Cavia porcellus EDC4 (WD_REPEATS_REGION domain-containing protein)

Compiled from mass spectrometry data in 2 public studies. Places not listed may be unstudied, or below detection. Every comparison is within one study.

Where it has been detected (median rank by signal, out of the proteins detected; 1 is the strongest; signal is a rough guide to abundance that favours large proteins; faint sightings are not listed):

- retina; rank 1600 of 6600 (1 study)
- choroid; rank 2200 of 6700 (1 study)
- sclera; rank 2700 of 6100 (1 study)

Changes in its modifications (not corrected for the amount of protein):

- S727 phosphorylation (XP_013010381.1): aortic constriction plus isoproterenol heart failure vs sham control, in left ventricle free wall of guinea pig hearts: 1.4-fold lower (n=4)